## A0A131XTV8, Putative apolipophorins-like protein, Ixodes ricinus

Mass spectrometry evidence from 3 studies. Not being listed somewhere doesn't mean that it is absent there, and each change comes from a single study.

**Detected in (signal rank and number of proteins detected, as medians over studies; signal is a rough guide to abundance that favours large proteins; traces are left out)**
• eggs: no. 120 of 210 (1 study)
• midgut: no. 440 of 800 (1 study)

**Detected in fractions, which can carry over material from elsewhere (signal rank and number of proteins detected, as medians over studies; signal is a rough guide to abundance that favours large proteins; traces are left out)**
• hemolymph plasma, blood plasma: no. 80 of 310 (1 study)